rplI Large ribosomal subunit protein bL9 in Pseudomonas aeruginosa [Q9HUN2]

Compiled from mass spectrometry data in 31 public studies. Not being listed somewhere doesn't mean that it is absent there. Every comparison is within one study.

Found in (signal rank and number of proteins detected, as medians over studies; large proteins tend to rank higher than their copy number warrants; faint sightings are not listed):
• intracellular in epithelial cells (Pseudomonas aeruginosa with Homo sapiens) — #55 of 4200 (1 study)
• cultured cells (Pseudomonas aeruginosa with Pseudomonas phage phiKZ) — #110 of 3000 (2 studies, 40 to 180)
• cultured cells — #100 of 2300 (22 studies, middle half 46 to 160)
• cultured cells (Pseudomonas aeruginosa with Pseudomonas phage WCHPA-P1) — #220 of 3400 (1 study)

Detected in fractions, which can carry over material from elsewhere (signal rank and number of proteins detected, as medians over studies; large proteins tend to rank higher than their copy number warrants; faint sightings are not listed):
• cultured cells, membranes — #26 of 3600 (1 study)
• cultured cells, soluble fraction — #40 of 2200 (1 study)
• cultured cells, extracellular vesicles — #47 of 1500 (2 studies, 14 to 80)
• cultured cells, cell surface — #140 of 930 (1 study)
• cultured cells, polyphosphate granule-enriched pellet — #180 of 720 (1 study)

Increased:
• nutrient-replete growth vs 48 h nitrogen starvation, in Pseudomonas aeruginosa UCBPP-PA14 cells in MOPS minimal medium: 4.5x (n=4)
• 10 µM D3 vs DMSO, in Pseudomonas aeruginosa PAO1 cells: 1.5x (n=4)

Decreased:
• 6 h vs 1 h of growth, in Pseudomonas aeruginosa PA14 liquid cultures: 4.3x (n=4)
• 10 h vs 1 h of growth, in Pseudomonas aeruginosa PA14 liquid cultures: 5.1x (n=4)

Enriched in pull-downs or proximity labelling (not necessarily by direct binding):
• heme probe IW02 vs DMSO, in probe-labelled, biotin-enriched proteins from Pseudomonas aeruginosa PAO1 cells: 2.2x (n=4)